## Small molecules identified in mesenteric lymph nodes of LDLR-deficient mice on a high-fat diet

Mesenteric lymph nodes drain the intestine and collect dietary lipids carried in lymph. These nodes came from room-air control mice lacking the low-density lipoprotein receptor, a common atherosclerosis model, that were fed a high-fat diet. Compounds were named by matching their fragmentation spectra to reference libraries, so the list is short and leaves out many common metabolites.

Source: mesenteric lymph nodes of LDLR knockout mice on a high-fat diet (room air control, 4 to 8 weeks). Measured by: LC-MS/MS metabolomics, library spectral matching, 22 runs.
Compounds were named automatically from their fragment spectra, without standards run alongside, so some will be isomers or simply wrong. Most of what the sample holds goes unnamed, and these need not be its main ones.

• Phosphocholine | found in 22 of 22 runs
• N6-Succinyladenosine | found in 21 of 22 runs
• Glycerophosphocholine | found in 18 of 22 runs
• Glutamine | found in 15 of 22 runs
• Pantothenic acid | found in 15 of 22 runs
• Histidine | found in 13 of 22 runs
• Lumichrome | found in 13 of 22 runs
• Aspartic acid | found in 12 of 22 runs
• N6-Succinyl-AMP | found in 8 of 22 runs
• gamma-Glutamylglutamic acid | found in 7 of 22 runs
• Tyrosine | found in 7 of 22 runs
• Spermine | found in 6 of 22 runs
• Cholic acid | found in 4 of 22 runs
• Methionine | found in 4 of 22 runs
• Benzoylcarnitine | found in 3 of 22 runs
• Phenylacetylglycine | found in 2 of 22 runs
• Taurine | found in 2 of 22 runs

Phosphocholine, part of choline and phospholipid turnover, was matched most often, in all 22 runs; glycerophosphocholine, from the same pathway, was matched in 18. N6-succinyladenosine and N6-succinyl-AMP come from the adenylosuccinate step of purine synthesis. Cholic acid, a bile acid, fits tissue that drains the gut.